**Homo sapiens Transcription elongation factor A protein-like 5 (TCEAL5)**

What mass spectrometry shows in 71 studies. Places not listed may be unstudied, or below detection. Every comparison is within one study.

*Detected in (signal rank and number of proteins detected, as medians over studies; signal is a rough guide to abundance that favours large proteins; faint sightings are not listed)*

* pancreatic neuroendocrine neoplasm  #540 of 7000 (1 study)
* aortic smooth muscle cells  #780 of 5300 (1 study)
* KCNR cells  #1600 of 8700 (1 study)
* hippocampal graft (Homo sapiens with Mus musculus)  #1500 of 7600 (1 study)
* pancreatic β-like cell spheroids  #900 of 2400 (1 study)
* white matter  #1500 of 6900 (1 study)
* MAST109 cells  #1800 of 8700 (1 study)
* premotor cortex  #1200 of 3700 (1 study)
* prefrontal cortex  #1800 of 8500 (1 study)
* dorsolateral prefrontal cortex  #1000 of 2800 (1 study)
* midbrain organoids  #1500 of 6300 (1 study)
* cerebellum  #1200 of 3700 (5 studies, 1000 to 2300)
* Mast97 cells  #2100 of 8700 (1 study)
* prostate  #1100 of 2500 (1 study)
* hippocampus  #1600 of 4200 (3 studies, 1500 to 3600)
* brain  #1700 of 4300 (2 studies, 1500 to 1900)
* NBL-S cells  #1600 of 3900 (1 study)
* iPSC-derived midbrain dopaminergic neurons  #2200 of 6800 (2 studies, 2000 to 2400)
* SH-SY5Y cells  #2200 of 6500 (9 studies, middle half 1900 to 2500)
* neural progenitor cells  #2100 of 5700 (1 study)
* occipital cortex  #1900 of 3800 (1 study)
* testis  #1900 of 3900 (2 studies, 580 to 3200)
* telencephalic organoids  #2400 of 5900 (1 study)
* medulloblastoma  #2600 of 7200 (1 study)
* tumor  #2500 of 6200 (1 study)
* temporal lobe  #2000 of 3800 (1 study)
* parietal cortex  #2000 of 3700 (1 study)
* neurons  #2600 of 5800 (1 study)
* endometrium  #2100 of 4000 (1 study)
* induced neurons  #3000 of 7800 (2 studies, 2900 to 3200)
* meibomian gland carcinoma cells  #2200 of 3800 (1 study)
* craniopharyngioma  #2200 of 3600 (1 study)
* cerebral cortex  #2800 of 5600 (3 studies, 1200 to 3200)
* T47D cells  #2800 of 5600 (1 study)
* frontal cortex  #2300 of 3700 (3 studies, 1800 to 4300)
* iPSC-derived cardiomyocyte differentiation culture  #2500 of 4400 (1 study)
* NLF cells  #2400 of 3600 (1 study)
* mobilized peripheral blood CD34+ cells  #3600 of 8300 (1 study)
* myotubes  #2900 of 4800 (1 study)
* SK-N-SH cells (Homo sapiens with Severe acute respiratory syndrome coronavirus 2)  #2800 of 4600 (1 study)
* iPS cells  #2800 of 4300 (1 study)
* stem cell-derived cerebral organoids  #3300 of 5600 (1 study)
* CA1 region of hippocampus  #3300 of 5300 (1 study)
* double-positive cells  #3500 of 5800 (1 study)
* cancer-associated fibroblasts  #3700 of 6400 (1 study)
* embryonic stem cells  #4500 of 9300 (2 studies, 3800 to 5300)
* MDA-MB-231-LM2 cells  #3600 of 5600 (1 study)
* hESC-derived organoids  #4000 of 7200 (1 study)
* BT-20 cells  #4300 of 8100 (1 study)
* embryoid bodies  #4600 of 9000 (1 study)
* MDA-MB-468 cells  #3700 of 5600 (1 study)
* T24 cells  #3800 of 5700 (1 study)
* pluripotent stem cells  #3900 of 5600 (1 study)
* foreskin fibroblasts  #4900 of 9000 (1 study)
* iPSC-derived neural cells  #4800 of 8300 (1 study)
* induced pluripotent stem cells  #5200 of 8600 (2 studies, 4800 to 5600)
* HEK293T cells  #4900 of 7400 (1 study)
* COR-L24 cells  #5300 of 8500 (1 study)
* retinal pigment epithelium  #4900 of 7100 (1 study)
* iPSC-derived neuronal cells  #5100 of 7600 (1 study)
* TT cells  #5600 of 8100 (1 study)

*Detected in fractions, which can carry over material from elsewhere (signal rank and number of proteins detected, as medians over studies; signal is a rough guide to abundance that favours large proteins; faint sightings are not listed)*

* hippocampus, lysis buffer extract  #1000 of 4300 (1 study)

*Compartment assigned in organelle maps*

* cytosol (UniProt gives nucleus)  iNeurons

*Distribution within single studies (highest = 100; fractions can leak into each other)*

* urinary tract cancer cells 100, prostate cancer cell lines 80, central nervous system cancer cell lines 76, thyroid cancer cells 71, down to esophagus cancer cell lines 16
* PF-382 cells 100, COG-LL-355h cells 14, NALL-1 cells 11, COG-LL-402h cells 9, down to COG-LL-356h cells 5

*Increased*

* non-peripartum cardiomyopathy vs healthy donors, in left ventricular myocardium of adult women: 2.2-fold (n=4)
* Ngn2-induced neurons (18 days) vs hiPSCs, in human hiPSC-derived Ngn2-induced neurons vs human hiPSCs: 13-fold (n=2)
* day 7 of neuronal induction vs undifferentiated iPSCs, in human iPSC-derived cells carrying doxycycline-inducible NGN2, cultured feeder-free: 2.8-fold (n=3)
* day 14 of neuronal induction vs undifferentiated iPSCs, in human iPSC-derived cells carrying doxycycline-inducible NGN2, cultured feeder-free: 3.8-fold (n=3)
* iPSC 201B7 vs parental dermal fibroblasts, in human induced pluripotent stem cells 201B7 vs human dermal fibroblasts HDF1388 in culture: quantified only in iPSC (n=3)
* large cell neuroendocrine carcinoma vs adenocarcinoma, in early-stage non-small cell lung cancer tumours: 2.8-fold (n=10)
* TGF-β1 (10 days) vs untreated, in human MCF10A cells: 1.4-fold (n=2)
* palbociclib (7 days) vs DMSO, in serum-free culture medium of human MDA-MB-231 breast cancer cells: 2-fold (n=3)
* day 120 vs day 40 in hSYN1::dTomato+ neurons, in hSYN1::dTomato-positive cells FACS-sorted from telencephalic organoids grown from human H9 dual reporter stem cells: 3-fold (n=3)
* palbociclib 6 days vs 2 days, in human RPE1 cells arrested in G1 with palbociclib: 1.3-fold (n=3)
* differentiated vs undifferentiated, wild type, in human SH-SY5Y neuroblastoma cells: 3.7-fold (n=3)
* 4 days vs 0 min of differentiation, in human pluripotent stem cells differentiating into cerebral organoids: 1.6-fold (n=4)
* 8 days vs 0 min of differentiation, in human pluripotent stem cells differentiating into cerebral organoids: 2.2-fold (n=4)
* day 60 vs day 40, in intact dorsal forebrain-enriched telencephalic organoids grown from human H9 embryonic stem cells: 1.5-fold (n=3)

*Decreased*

* riboflavin-deficient vs 1 µM riboflavin medium, 144 h, in human A375 melanoma cells: quantified only in riboflavin 144 h (n=5)
* EBV infection (2 days) vs uninfected, in primary B cells isolated from human peripheral blood and cultured: 2.1-fold (n=3)
* EBV infection (4 days) vs uninfected, in primary B cells isolated from human peripheral blood and cultured: 3.4-fold (n=3)
* EBV infection (7 days) vs uninfected, in primary B cells isolated from human peripheral blood and cultured: 3.6-fold (n=3)
* EBV infection (14 days) vs uninfected, in primary B cells isolated from human peripheral blood and cultured: 3.3-fold (n=3)
* EBV infection (28 days) vs uninfected, in primary B cells isolated from human peripheral blood and cultured: 2.7-fold (n=3)
* embryoid body differentiation vs undifferentiated stem cells, in embryoid bodies differentiated from human HS980 embryonic stem cells vs human HS980 embryonic stem cells: 1.4-fold (n=3)
* ATG12 knockout vs wild type, in day-12 induced neurons derived from human H9 embryonic stem cells: 1.9-fold (n=3)
* day 7 of differentiation vs day 0 iPSCs, in human Ff-I01 iPSCs differentiated into hepatocyte-like cells in 2D culture: 2.3-fold (n=3)
* day 9 of differentiation vs day 0 iPSCs, in human Ff-I01 iPSCs differentiated into hepatocyte-like cells in 2D culture: 2.3-fold (n=3)
* day 11 of differentiation vs day 0 iPSCs, in human Ff-I01 iPSCs differentiated into hepatocyte-like cells in 2D culture: 1.7-fold (n=3)
* day 13 of differentiation vs day 0 iPSCs, in human Ff-I01 iPSCs differentiated into hepatocyte-like cells in 2D culture: 1.7-fold (n=3)
* 48 h after enzymatic dissociation vs undissociated monolayer, in human induced pluripotent stem cell-derived retinal pigment epithelium monolayers: 1.3-fold (n=3)

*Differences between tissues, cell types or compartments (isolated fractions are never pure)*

* hSYN1::dTomato+ neurons vs SOX2::EGFP+ progenitors at day 60, in Homo sapiens: 2.1-fold higher (n=3)
* hSYN1::dTomato+ neurons vs SOX2::EGFP+ progenitors at day 90, in Homo sapiens: 2.8-fold higher (n=3)
* hSYN1::dTomato+ neurons vs SOX2::EGFP+ progenitors at day 120, in Homo sapiens: 2.8-fold higher (n=3)